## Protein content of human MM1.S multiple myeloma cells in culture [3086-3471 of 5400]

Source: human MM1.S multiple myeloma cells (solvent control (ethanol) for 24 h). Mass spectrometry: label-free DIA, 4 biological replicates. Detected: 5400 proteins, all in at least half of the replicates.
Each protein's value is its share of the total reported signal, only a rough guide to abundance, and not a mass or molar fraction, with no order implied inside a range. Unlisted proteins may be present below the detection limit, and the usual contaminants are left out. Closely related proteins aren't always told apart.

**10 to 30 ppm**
{"gene": "ABCB10", "description": "ATP-binding cassette sub-family B member 10, mitochondrial"}
{"gene": "ABHD10", "description": "Palmitoyl-protein thioesterase ABHD10, mitochondrial"}
{"gene": "ACADSB", "description": "Short/branched chain specific acyl-CoA dehydrogenase, mitochondrial"}
{"gene": "ACAP1", "description": "Arf-GAP with coiled-coil, ANK repeat and PH domain-containing protein 1"}
{"gene": "ACBD3", "description": "Golgi resident protein GCP60"}
{"gene": "ACBD6", "description": "Acyl-CoA-binding domain-containing protein 6"}
{"gene": "ACSL5", "description": "Long-chain-fatty-acid--CoA ligase 5"}
{"gene": "ACTR10", "description": "Actin-related protein 10"}
{"gene": "ACY1", "description": "Aminoacylase-1"}
{"gene": "AFG2B", "description": "ATPase family gene 2 protein homolog B"}
{"gene": "AHCYL2", "description": "Adenosylhomocysteinase 3"}
{"gene": "AKAP13", "description": "A-kinase anchor protein 13"}
{"gene": "AMPD2", "description": "AMP deaminase 2"}
{"gene": "ANAPC1", "description": "Anaphase-promoting complex subunit 1"}
{"gene": "ANKHD1", "description": "Ankyrin repeat and KH domain-containing protein 1"}
{"gene": "ANKRD17", "description": "Ankyrin repeat domain-containing protein 17"}
{"gene": "ANKRD39", "description": "Ankyrin repeat domain-containing protein 39"}
{"gene": "ANXA1", "description": "Annexin A1"}
{"gene": "AP1S1", "description": "AP-1 complex subunit sigma-1A"}
{"gene": "ARAF", "description": "Serine/threonine-protein kinase A-Raf"}
{"gene": "ARAP1", "description": "Arf-GAP with Rho-GAP domain, ANK repeat and PH domain-containing protein 1"}
{"gene": "ARFGEF2", "description": "Brefeldin A-inhibited guanine nucleotide-exchange protein 2"}
{"gene": "ARID2", "description": "AT-rich interactive domain-containing protein 2"}
{"gene": "ARMC8", "description": "Armadillo repeat-containing protein 8"}
{"gene": "ATAD5", "description": "ATPase family AAA domain-containing protein 5"}
{"gene": "ATP2B1", "description": "Plasma membrane calcium-transporting ATPase 1"}
{"gene": "ATP6V1C1", "description": "V-type proton ATPase subunit C 1"}
{"gene": "BAD", "description": "Bcl2-associated agonist of cell death"}
{"gene": "BAG1", "description": "BAG family molecular chaperone regulator 1"}
{"gene": "BAG3", "description": "BAG family molecular chaperone regulator 3"}
{"gene": "BAK1", "description": "Bcl-2 homologous antagonist/killer"}
{"gene": "BBX", "description": "HMG box transcription factor BBX"}
{"gene": "BCL2", "description": "Apoptosis regulator Bcl-2"}
{"gene": "BOLA1", "description": "BolA-like protein 1"}
{"gene": "BORCS7", "description": "BLOC-1-related complex subunit 7"}
{"gene": "BSPRY", "description": "B box and SPRY domain-containing protein"}
{"gene": "C1orf52", "description": "UPF0690 protein C1orf52"}
{"gene": "C2CD2L", "description": "Phospholipid transfer protein C2CD2L"}
{"gene": "CADPS2", "description": "Calcium-dependent secretion activator 2"}
{"gene": "CBLB", "description": "E3 ubiquitin-protein ligase CBL-B"}
{"gene": "CBX1", "description": "Chromobox protein homolog 1"}
{"gene": "CBX8", "description": "Chromobox protein homolog 8"}
{"gene": "CCDC25", "description": "Coiled-coil domain-containing protein 25"}
{"gene": "CCDC51", "description": "Mitochondrial potassium channel"}
{"gene": "CCDC6", "description": "Coiled-coil domain-containing protein 6"}
{"gene": "CCNK", "description": "Cyclin-K"}
{"gene": "CDC40", "description": "Pre-mRNA-processing factor 17"}
{"gene": "CDK9", "description": "Cyclin-dependent kinase 9"}
{"gene": "CDYL", "description": "Chromodomain Y-like protein"}
{"gene": "CEP131", "description": "Centrosomal protein of 131 kDa"}
{"gene": "CFDP1", "description": "Craniofacial development protein 1"}
{"gene": "CHCHD7", "description": "Coiled-coil-helix-coiled-coil-helix domain-containing protein 7"}
{"gene": "CHD1", "description": "Chromodomain-helicase-DNA-binding protein 1"}
{"gene": "CHD5", "description": "Chromodomain-helicase-DNA-binding protein 5"}
{"gene": "CHMP6", "description": "Charged multivesicular body protein 6"}
{"gene": "CIC", "description": "Protein capicua homolog"}
{"gene": "CIR1", "description": "Corepressor interacting with RBPJ 1"}
{"gene": "CKAP2", "description": "Cytoskeleton-associated protein 2"}
{"gene": "CLP1", "description": "Polyribonucleotide 5'-hydroxyl-kinase Clp1"}
{"gene": "CLYBL", "description": "Citramalyl-CoA lyase, mitochondrial"}
{"gene": "COIL", "description": "Coilin"}
{"gene": "COMMD6", "description": "COMM domain-containing protein 6"}
{"gene": "COMT", "description": "Catechol O-methyltransferase"}
{"gene": "COPS7A", "description": "COP9 signalosome complex subunit 7a"}
{"gene": "COQ8A", "description": "Atypical kinase COQ8A, mitochondrial"}
{"gene": "CORO1B", "description": "Coronin-1B"}
{"gene": "CPD", "description": "Carboxypeptidase D"}
{"gene": "CSNK1G2/CSNK1G1", "description": "Casein kinase I isoform gamma-2"}
{"gene": "CTDP1", "description": "RNA polymerase II subunit A C-terminal domain phosphatase"}
{"gene": "CWC27", "description": "Spliceosome-associated protein CWC27 homolog"}
{"gene": "CXorf38", "description": "Uncharacterized protein CXorf38"}
{"gene": "DAXX", "description": "Death domain-associated protein 6"}
{"gene": "DCAF16", "description": "DDB1- and CUL4-associated factor 16"}
{"gene": "DCAF7", "description": "DDB1- and CUL4-associated factor 7"}
{"gene": "DCTN6", "description": "Dynactin subunit 6"}
{"gene": "DDX41", "description": "Probable ATP-dependent RNA helicase DDX41"}
{"gene": "DHCR7", "description": "7-dehydrocholesterol reductase"}
{"gene": "DHRS7B", "description": "Dehydrogenase/reductase SDR family member 7B"}
{"gene": "DHX16", "description": "Pre-mRNA-splicing factor ATP-dependent RNA helicase DHX16"}
{"gene": "DHX36", "description": "ATP-dependent DNA/RNA helicase DHX36"}
{"gene": "DHX8", "description": "ATP-dependent RNA helicase DHX8"}
{"gene": "DIDO1", "description": "Death-inducer obliterator 1"}
{"gene": "DNAAF10", "description": "Dynein axonemal assembly factor 10"}
{"gene": "DOCK8", "description": "Dedicator of cytokinesis protein 8"}
{"gene": "DYNC1I2", "description": "Cytoplasmic dynein 1 intermediate chain 2"}
{"gene": "DYNC1LI2", "description": "Cytoplasmic dynein 1 light intermediate chain 2"}
{"gene": "EDC3", "description": "Enhancer of mRNA-decapping protein 3"}
{"gene": "EEF1E1", "description": "Eukaryotic translation elongation factor 1 epsilon-1"}
{"gene": "EIF1AD", "description": "Probable RNA-binding protein EIF1AD"}
{"gene": "EIF2AK3", "description": "Eukaryotic translation initiation factor 2-alpha kinase 3"}
{"gene": "EIF3C", "description": "Eukaryotic translation initiation factor 3 subunit C"}
{"gene": "EIF4E2", "description": "Eukaryotic translation initiation factor 4E type 2"}
{"gene": "ELL", "description": "RNA polymerase II elongation factor ELL"}
{"gene": "EMC9", "description": "ER membrane protein complex subunit 9"}
{"gene": "EML2", "description": "Echinoderm microtubule-associated protein-like 2"}
{"gene": "EPHX2", "description": "Bifunctional epoxide hydrolase 2"}
{"gene": "ERBIN", "description": "Erbin"}
{"gene": "ERLEC1", "description": "Endoplasmic reticulum lectin 1"}
{"gene": "EXOC1", "description": "Exocyst complex component 1"}
{"gene": "EXOC7", "description": "Exocyst complex component 7"}
{"gene": "EXOSC5", "description": "Exosome complex component RRP46"}
{"gene": "EXOSC7", "description": "Exosome complex component RRP42"}
{"gene": "EZH2", "description": "Histone-lysine N-methyltransferase EZH2"}
{"gene": "FAM111B", "description": "Serine protease FAM111B"}
{"gene": "FBXO7", "description": "F-box only protein 7"}
{"gene": "FCF1", "description": "rRNA-processing protein FCF1 homolog"}
{"gene": "FDX1", "description": "Adrenodoxin, mitochondrial"}
{"gene": "FHIT", "description": "Bis(5'-adenosyl)-triphosphatase"}
{"gene": "FIBP", "description": "Acidic fibroblast growth factor intracellular-binding protein"}
{"gene": "FNTA", "description": "Protein farnesyltransferase/geranylgeranyltransferase type-1 subunit alpha"}
{"gene": "FRK", "description": "Tyrosine-protein kinase FRK"}
{"gene": "FRMD8", "description": "FERM domain-containing protein 8"}
{"gene": "FRYL", "description": "Protein furry homolog-like"}
{"gene": "FUCA1", "description": "Tissue alpha-L-fucosidase"}
{"gene": "GALE", "description": "UDP-glucose 4-epimerase"}
{"gene": "GALT", "description": "Galactose-1-phosphate uridylyltransferase"}
{"gene": "GATC", "description": "Glutamyl-tRNA(Gln) amidotransferase subunit C, mitochondrial"}
{"gene": "GCLM", "description": "Glutamate--cysteine ligase regulatory subunit"}
{"gene": "GFER", "description": "FAD-linked sulfhydryl oxidase ALR"}
{"gene": "GGH", "description": "Gamma-glutamyl hydrolase"}
{"gene": "GLRX5", "description": "Glutaredoxin-related protein 5, mitochondrial"}
{"gene": "GNB1L", "description": "Guanine nucleotide-binding protein subunit beta-like protein 1"}
{"gene": "GNPAT", "description": "Dihydroxyacetone phosphate acyltransferase"}
{"gene": "GNPDA2", "description": "Glucosamine-6-phosphate deaminase 2"}
{"gene": "GOLGA3", "description": "Golgin subfamily A member 3"}
{"gene": "GON7", "description": "EKC/KEOPS complex subunit GON7"}
{"gene": "GORASP2", "description": "Golgi reassembly-stacking protein 2"}
{"gene": "GPSM3", "description": "G-protein-signaling modulator 3"}
{"gene": "GTF2F1", "description": "General transcription factor IIF subunit 1"}
{"gene": "GTPBP3", "description": "5-taurinomethyluridine-[tRNA] synthase subunit GTPB3, mitochondrial"}
{"gene": "HDAC5", "description": "Histone deacetylase 5"}
{"gene": "HEMGN", "description": "Hemogen"}
{"gene": "HEXA", "description": "Beta-hexosaminidase subunit alpha"}
{"gene": "HGS", "description": "Hepatocyte growth factor-regulated tyrosine kinase substrate"}
{"gene": "HIRA", "description": "Protein HIRA"}
{"gene": "HLTF", "description": "Helicase-like transcription factor"}
{"gene": "HM13", "description": "Signal peptide peptidase"}
{"gene": "HOOK1", "description": "Protein Hook homolog 1"}
{"gene": "HPSE", "description": "Heparanase"}
{"gene": "IAH1", "description": "Isoamyl acetate-hydrolyzing esterase 1 homolog"}
{"gene": "IBA57", "description": "Iron-sulfur cluster assembly factor IBA57, mitochondrial"}
{"gene": "IFT27", "description": "Intraflagellar transport protein 27 homolog"}
{"gene": "INSR", "description": "Insulin receptor"}
{"gene": "INTS13", "description": "Integrator complex subunit 13"}
{"gene": "IPO4", "description": "Importin-4"}
{"gene": "IPO8", "description": "Importin-8"}
{"gene": "IRAK4", "description": "Interleukin-1 receptor-associated kinase 4"}
{"gene": "ISG20L2", "description": "Interferon-stimulated 20 kDa exonuclease-like 2"}
{"gene": "ITCH", "description": "E3 ubiquitin-protein ligase Itchy homolog"}
{"gene": "JAKMIP1", "description": "Janus kinase and microtubule-interacting protein 1"}
{"gene": "KANK1", "description": "KN motif and ankyrin repeat domain-containing protein 1"}
{"gene": "KANK2", "description": "KN motif and ankyrin repeat domain-containing protein 2"}
{"gene": "KIAA1217", "description": "Sickle tail protein homolog"}
{"gene": "KIF4A", "description": "Chromosome-associated kinesin KIF4A"}
{"gene": "KIFBP", "description": "KIF-binding protein"}
{"gene": "KTI12", "description": "Protein KTI12 homolog"}
{"gene": "LANCL2", "description": "LanC-like protein 2"}
{"gene": "LARP4", "description": "La-related protein 4"}
{"gene": "LARS2", "description": "Leucine--tRNA ligase, mitochondrial"}
{"gene": "LAT2", "description": "Linker for activation of T-cells family member 2"}
{"gene": "LDAH", "description": "Lipid droplet-associated hydrolase"}
{"gene": "LLGL1", "description": "Lethal(2) giant larvae protein homolog 1"}
{"gene": "LMTK2", "description": "Serine/threonine-protein kinase LMTK2"}
{"gene": "LRCH3", "description": "DISP complex protein LRCH3"}
{"gene": "LRPAP1", "description": "Alpha-2-macroglobulin receptor-associated protein"}
{"gene": "LSR", "description": "Lipolysis-stimulated lipoprotein receptor"}
{"gene": "LY9", "description": "T-lymphocyte surface antigen Ly-9"}
{"gene": "MAD2L1", "description": "Mitotic spindle assembly checkpoint protein MAD2A"}
{"gene": "MAIP1", "description": "m-AAA protease-interacting protein 1, mitochondrial"}
{"gene": "MAN1A1", "description": "Mannosyl-oligosaccharide 1,2-alpha-mannosidase IA"}
{"gene": "MAP2K7", "description": "Dual specificity mitogen-activated protein kinase kinase 7"}
{"gene": "MAP4K2", "description": "Mitogen-activated protein kinase kinase kinase kinase 2"}
{"gene": "MAPKAPK5", "description": "MAP kinase-activated protein kinase 5"}
{"gene": "MAPRE2", "description": "Microtubule-associated protein RP/EB family member 2"}
{"gene": "MARS2", "description": "Methionine--tRNA ligase, mitochondrial"}
{"gene": "MEF2A/MEF2C/MEF2D", "description": "Myocyte-specific enhancer factor 2A"}
{"gene": "METTL16", "description": "RNA N(6)-adenosine-methyltransferase METTL16"}
{"gene": "MFGE8", "description": "Lactadherin"}
{"gene": "MINPP1", "description": "Multiple inositol polyphosphate phosphatase 1"}
{"gene": "MIPEP", "description": "Mitochondrial intermediate peptidase"}
{"gene": "MMGT1", "description": "ER membrane protein complex subunit 5"}
{"gene": "MOB3A", "description": "MOB kinase activator 3A"}
{"gene": "MRI1", "description": "Methylthioribose-1-phosphate isomerase"}
{"gene": "MRPS25", "description": "Small ribosomal subunit protein mS25"}
{"gene": "MRPS27", "description": "Small ribosomal subunit protein mS27"}
{"gene": "MT-ATP8", "description": "ATP synthase F(0) complex subunit 8"}
{"gene": "MTFR1L", "description": "Mitochondrial fission regulator 1-like"}
{"gene": "MTR", "description": "Methionine synthase"}
{"gene": "MTX2", "description": "Metaxin-2"}
{"gene": "MYCBP2", "description": "E3 ubiquitin-protein ligase MYCBP2"}
{"gene": "MYD88", "description": "Myeloid differentiation primary response protein MyD88"}
{"gene": "NAA25", "description": "N-alpha-acetyltransferase 25, NatB auxiliary subunit"}
{"gene": "NACC1", "description": "Nucleus accumbens-associated protein 1"}
{"gene": "NADK2", "description": "NAD kinase 2, mitochondrial"}
{"gene": "NAPRT", "description": "Nicotinate phosphoribosyltransferase"}
{"gene": "NDC80", "description": "Kinetochore protein NDC80 homolog"}
{"gene": "NDUFA11", "description": "NADH dehydrogenase [ubiquinone] 1 alpha subcomplex subunit 11"}
{"gene": "NDUFB5", "description": "NADH dehydrogenase [ubiquinone] 1 beta subcomplex subunit 5, mitochondrial"}
{"gene": "NFKBIB", "description": "NF-kappa-B inhibitor beta"}
{"gene": "NFYB", "description": "Nuclear transcription factor Y subunit beta"}
{"gene": "NGLY1", "description": "Peptide-N(4)-(N-acetyl-beta-glucosaminyl)asparagine amidase"}
{"gene": "NHLRC3", "description": "NHL repeat-containing protein 3"}
{"gene": "NMD3", "description": "60S ribosomal export protein NMD3"}
{"gene": "NME6", "description": "Nucleoside diphosphate kinase 6"}
{"gene": "NOL8", "description": "Nucleolar protein 8"}
{"gene": "NOP10", "description": "H/ACA ribonucleoprotein complex subunit 3"}
{"gene": "NOP53", "description": "Ribosome biogenesis protein NOP53"}
{"gene": "NQO2", "description": "Ribosyldihydronicotinamide dehydrogenase [quinone]"}
{"gene": "NRBF2", "description": "Nuclear receptor-binding factor 2"}
{"gene": "NSD2", "description": "Histone-lysine N-methyltransferase NSD2"}
{"gene": "NSUN4", "description": "5-cytosine rRNA methyltransferase NSUN4"}
{"gene": "NT5DC1", "description": "5'-nucleotidase domain-containing protein 1"}
{"gene": "NUDT9", "description": "ADP-ribose pyrophosphatase, mitochondrial"}
{"gene": "NUP160", "description": "Nuclear pore complex protein Nup160"}
{"gene": "NUP43", "description": "Nucleoporin Nup43"}
{"gene": "NUP85", "description": "Nuclear pore complex protein Nup85"}
{"gene": "NYAP1", "description": "Neuronal tyrosine-phosphorylated phosphoinositide-3-kinase adapter 1"}
{"gene": "OPA3", "description": "Optic atrophy 3 protein"}
{"gene": "OSBPL11", "description": "Oxysterol-binding protein-related protein 11"}
{"gene": "OSBPL3", "description": "Oxysterol-binding protein-related protein 3"}
{"gene": "OXA1L", "description": "Mitochondrial inner membrane protein OXA1L"}
{"gene": "OXR1", "description": "Oxidation resistance protein 1"}
{"gene": "PACSIN1", "description": "Protein kinase C and casein kinase substrate in neurons protein 1"}
{"gene": "PANK4", "description": "4'-phosphopantetheine phosphatase"}
{"gene": "PARP4", "description": "Protein mono-ADP-ribosyltransferase PARP4"}
{"gene": "PAWR", "description": "PRKC apoptosis WT1 regulator protein"}
{"gene": "PCBD1", "description": "Pterin-4-alpha-carbinolamine dehydratase"}
{"gene": "PCYOX1L", "description": "Prenylcysteine oxidase 1-like"}
{"gene": "PDCD2L", "description": "Programmed cell death protein 2-like"}
{"gene": "PDF", "description": "Peptide deformylase, mitochondrial"}
{"gene": "PEF1", "description": "Peflin"}
{"gene": "PHC3", "description": "Polyhomeotic-like protein 3"}
{"gene": "PHPT1", "description": "14 kDa phosphohistidine phosphatase"}
{"gene": "PIGS", "description": "GPI-anchor transamidase component PIGS"}
{"gene": "PLCG2", "description": "1-phosphatidylinositol 4,5-bisphosphate phosphodiesterase gamma-2"}
{"gene": "PLCL2", "description": "Inactive phospholipase C-like protein 2"}
{"gene": "PLXNC1", "description": "Plexin-C1"}
{"gene": "POLE4", "description": "DNA polymerase epsilon subunit 4"}
{"gene": "POLG", "description": "DNA polymerase subunit gamma-1"}
{"gene": "POLRMT", "description": "DNA-directed RNA polymerase, mitochondrial"}
{"gene": "POU2F1", "description": "POU domain, class 2, transcription factor 1"}
{"gene": "PPIP5K2", "description": "Inositol hexakisphosphate and diphosphoinositol-pentakisphosphate kinase 2"}
{"gene": "PPME1", "description": "Protein phosphatase methylesterase 1"}
{"gene": "PPOX", "description": "Protoporphyrinogen oxidase"}
{"gene": "PPP2R5E", "description": "Serine/threonine-protein phosphatase 2A 56 kDa regulatory subunit epsilon isoform"}
{"gene": "PPP3R1", "description": "Calcineurin subunit B type 1"}
{"gene": "PPP6R2", "description": "Serine/threonine-protein phosphatase 6 regulatory subunit 2"}
{"gene": "PRKRIP1", "description": "PRKR-interacting protein 1"}
{"gene": "PRMT1", "description": "Protein arginine N-methyltransferase 1"}
{"gene": "PRPF38B", "description": "Pre-mRNA-splicing factor 38B"}
{"gene": "PSME4", "description": "Proteasome activator complex subunit 4"}
{"gene": "PSMG3", "description": "Proteasome assembly chaperone 3"}
{"gene": "PSTPIP2", "description": "Proline-serine-threonine phosphatase-interacting protein 2"}
{"gene": "PTPN11", "description": "Tyrosine-protein phosphatase non-receptor type 11"}
{"gene": "PUS1", "description": "Pseudouridylate synthase 1 homolog"}
{"gene": "PUS7", "description": "Pseudouridylate synthase 7 homolog"}
{"gene": "PYCARD", "description": "Apoptosis-associated speck-like protein containing a CARD"}
{"gene": "Q6ZSR9", "description": "Uncharacterized protein FLJ45252"}
{"gene": "QPCTL", "description": "Glutaminyl-peptide cyclotransferase-like protein"}
{"gene": "RABEPK", "description": "Rab9 effector protein with kelch motifs"}
{"gene": "RABGGTA", "description": "Geranylgeranyl transferase type-2 subunit alpha"}
{"gene": "RAF1", "description": "RAF proto-oncogene serine/threonine-protein kinase"}
{"gene": "RALB", "description": "Ras-related protein Ral-B"}
{"gene": "RANBP9", "description": "Ran-binding protein 9"}
{"gene": "RAP1A", "description": "Ras-related protein Rap-1A"}
{"gene": "RASSF2", "description": "Ras association domain-containing protein 2"}
{"gene": "RBMS1", "description": "RNA-binding motif, single-stranded-interacting protein 1"}
{"gene": "RCN2", "description": "Reticulocalbin-2"}
{"gene": "RCOR3", "description": "REST corepressor 3"}
{"gene": "RETSAT", "description": "All-trans-retinol 13,14-reductase"}
{"gene": "RGPD3", "description": "RanBP2-like and GRIP domain-containing protein 3"}
{"gene": "RHEB", "description": "GTP-binding protein Rheb"}
{"gene": "RIOK3", "description": "Serine/threonine-protein kinase RIO3"}
{"gene": "RIPK1", "description": "Receptor-interacting serine/threonine-protein kinase 1"}
{"gene": "RNF113A", "description": "E3 ubiquitin-protein ligase RNF113A"}
{"gene": "RNGTT", "description": "mRNA-capping enzyme"}
{"gene": "ROMO1", "description": "Reactive oxygen species modulator 1"}
{"gene": "RP2", "description": "Protein XRP2"}
{"gene": "RPP25L", "description": "Ribonuclease P protein subunit p25-like protein"}
{"gene": "RPS6KB2", "description": "Ribosomal protein S6 kinase beta-2"}
{"gene": "RPUSD2", "description": "Pseudouridylate synthase RPUSD2"}
{"gene": "RPUSD3", "description": "Mitochondrial mRNA pseudouridine synthase RPUSD3"}
{"gene": "RSU1", "description": "Ras suppressor protein 1"}
{"gene": "RWDD4", "description": "RWD domain-containing protein 4"}
{"gene": "SAMD1", "description": "Sterile alpha motif domain-containing protein 1"}
{"gene": "SAMD9L", "description": "Sterile alpha motif domain-containing protein 9-like"}
{"gene": "SAR1B", "description": "Small COPII coat GTPase SAR1B"}
{"gene": "SCML2", "description": "Sex comb on midleg-like protein 2"}
{"gene": "SDE2", "description": "Splicing regulator SDE2"}
{"gene": "SEC14L1", "description": "SEC14-like protein 1"}
{"gene": "SEC24B", "description": "Protein transport protein Sec24B"}
{"gene": "SEC61A1", "description": "Protein transport protein Sec61 subunit alpha isoform 1"}
{"gene": "SENP1", "description": "Sentrin-specific protease 1"}
{"gene": "SIN3A", "description": "Paired amphipathic helix protein Sin3a"}
{"gene": "SIRT1", "description": "NAD-dependent protein deacetylase sirtuin-1"}
{"gene": "SLBP", "description": "Histone RNA hairpin-binding protein"}
{"gene": "SLC12A2", "description": "Solute carrier family 12 member 2"}
{"gene": "SLC12A9", "description": "Solute carrier family 12 member 9"}
{"gene": "SLC25A10", "description": "Mitochondrial dicarboxylate carrier"}
{"gene": "SLC25A19", "description": "Mitochondrial thiamine pyrophosphate carrier"}
{"gene": "SMARCD1", "description": "SWI/SNF-related matrix-associated actin-dependent regulator of chromatin subfamily D member 1"}
{"gene": "SNTB2", "description": "Beta-2-syntrophin"}
{"gene": "SNX12", "description": "Sorting nexin-12"}
{"gene": "SNX29", "description": "Sorting nexin-29"}
{"gene": "SOAT1", "description": "Sterol O-acyltransferase 1"}
{"gene": "SPC25", "description": "Kinetochore protein Spc25"}
{"gene": "SPINT1", "description": "Kunitz-type protease inhibitor 1"}
{"gene": "SREK1", "description": "Splicing regulatory glutamine/lysine-rich protein 1"}
{"gene": "SRP19", "description": "Signal recognition particle 19 kDa protein"}
{"gene": "STAM2", "description": "Signal transducing adapter molecule 2"}
{"gene": "STARD5", "description": "StAR-related lipid transfer protein 5"}
{"gene": "STRIP1", "description": "Striatin-interacting protein 1"}
{"gene": "STX4", "description": "Syntaxin-4"}
{"gene": "STX6", "description": "Syntaxin-6"}
{"gene": "SUGP1", "description": "SURP and G-patch domain-containing protein 1"}
{"gene": "SUV39H1", "description": "Histone-lysine N-methyltransferase SUV39H1"}
{"gene": "SYAP1", "description": "Synapse-associated protein 1"}
{"gene": "SYMPK", "description": "Symplekin"}
{"gene": "SYVN1", "description": "E3 ubiquitin-protein ligase synoviolin"}
{"gene": "TACC3", "description": "Transforming acidic coiled-coil-containing protein 3"}
{"gene": "TAF9/TAF9B", "description": "Transcription initiation factor TFIID subunit 9"}
{"gene": "TATDN1", "description": "Deoxyribonuclease TATDN1"}
{"gene": "TBC1D10B", "description": "TBC1 domain family member 10B"}
{"gene": "TBC1D17", "description": "TBC1 domain family member 17"}
{"gene": "TBC1D22A", "description": "TBC1 domain family member 22A"}
{"gene": "TBC1D23", "description": "TBC1 domain family member 23"}
{"gene": "TERF2IP", "description": "Telomeric repeat-binding factor 2-interacting protein 1"}
{"gene": "TEX10", "description": "Testis-expressed protein 10"}
{"gene": "TFIP11", "description": "Tuftelin-interacting protein 11"}
{"gene": "THNSL1", "description": "Threonine synthase-like 1"}
{"gene": "THOC6", "description": "THO complex subunit 6"}
{"gene": "TIMM9", "description": "Mitochondrial import inner membrane translocase subunit Tim9"}
{"gene": "TMED8", "description": "Protein TMED8"}
{"gene": "TMEM214", "description": "Transmembrane protein 214"}
{"gene": "TNFAIP3", "description": "Tumor necrosis factor alpha-induced protein 3"}
{"gene": "TNKS1BP1", "description": "182 kDa tankyrase-1-binding protein"}
{"gene": "TOP3A", "description": "DNA topoisomerase 3-alpha"}
{"gene": "TOR2A", "description": "Torsin-2A"}
{"gene": "TPRKB", "description": "EKC/KEOPS complex subunit TPRKB"}
{"gene": "TRIM26", "description": "Tripartite motif-containing protein 26"}
{"gene": "TRIM56", "description": "E3 ubiquitin-protein ligase TRIM56"}
{"gene": "TRIM65", "description": "E3 ubiquitin-protein ligase TRIM65"}
{"gene": "TRMT1L", "description": "tRNA (guanine(27)-N(2))-dimethyltransferase"}
{"gene": "TRMT6", "description": "tRNA (adenine(58)-N(1))-methyltransferase non-catalytic subunit TRM6"}
{"gene": "TRNT1", "description": "CCA tRNA nucleotidyltransferase 1, mitochondrial"}
{"gene": "TSC2", "description": "Tuberin"}
{"gene": "TSEN34", "description": "tRNA-splicing endonuclease subunit Sen34"}
{"gene": "TSNAX", "description": "Translin-associated protein X"}
{"gene": "TSSC4", "description": "U5 small nuclear ribonucleoprotein TSSC4"}
{"gene": "TUSC2", "description": "Tumor suppressor candidate 2"}
{"gene": "TXLNG", "description": "Gamma-taxilin"}
{"gene": "TYSND1", "description": "Peroxisomal leader peptide-processing protease"}
{"gene": "UBE2Q1", "description": "Ubiquitin-conjugating enzyme E2 Q1"}
{"gene": "UBE3C", "description": "Ubiquitin-protein ligase E3C"}
{"gene": "UCK2", "description": "Uridine-cytidine kinase 2"}
{"gene": "UGDH", "description": "UDP-glucose 6-dehydrogenase"}
{"gene": "UPF3B", "description": "Regulator of nonsense transcripts 3B"}
{"gene": "USF2", "description": "Upstream stimulatory factor 2"}
{"gene": "UTP11", "description": "Probable U3 small nucleolar RNA-associated protein 11"}
{"gene": "VPS25", "description": "Vacuolar protein-sorting-associated protein 25"}
{"gene": "VPS45", "description": "Vacuolar protein sorting-associated protein 45"}
{"gene": "VPS53", "description": "Vacuolar protein sorting-associated protein 53 homolog"}
{"gene": "WAC", "description": "WW domain-containing adapter protein with coiled-coil"}
{"gene": "WASHC4", "description": "WASH complex subunit 4"}
{"gene": "WDR3", "description": "WD repeat-containing protein 3"}
{"gene": "WDR4", "description": "tRNA (guanine-N(7)-)-methyltransferase non-catalytic subunit WDR4"}
{"gene": "WDR43", "description": "WD repeat-containing protein 43"}
{"gene": "WDR46", "description": "WD repeat-containing protein 46"}
{"gene": "WDR55", "description": "WD repeat-containing protein 55"}
{"gene": "WDR82", "description": "WD repeat-containing protein 82"}
{"gene": "WDR91", "description": "WD repeat-containing protein 91"}
{"gene": "WEE1", "description": "Wee1-like protein kinase"}
{"gene": "WIZ", "description": "Protein Wiz"}
{"gene": "XPO4", "description": "Exportin-4"}
{"gene": "XPO5", "description": "Exportin-5"}
{"gene": "XPOT", "description": "Exportin-T"}
{"gene": "YARS2", "description": "Tyrosine--tRNA ligase, mitochondrial"}
{"gene": "YIPF4", "description": "Protein YIPF4"}
{"gene": "YTHDC1", "description": "YTH domain-containing protein 1"}
{"gene": "ZC3H4", "description": "Zinc finger CCCH domain-containing protein 4"}
{"gene": "ZC3H7B", "description": "Zinc finger CCCH domain-containing protein 7B"}
{"gene": "ZC3HC1", "description": "Zinc finger C3HC-type protein 1"}
{"gene": "ZFP36L2", "description": "mRNA decay activator protein ZFP36L2"}
{"gene": "ZFR", "description": "Zinc finger RNA-binding protein"}
{"gene": "ZNF512", "description": "Zinc finger protein 512"}
{"gene": "ZW10", "description": "Centromere/kinetochore protein zw10 homolog"}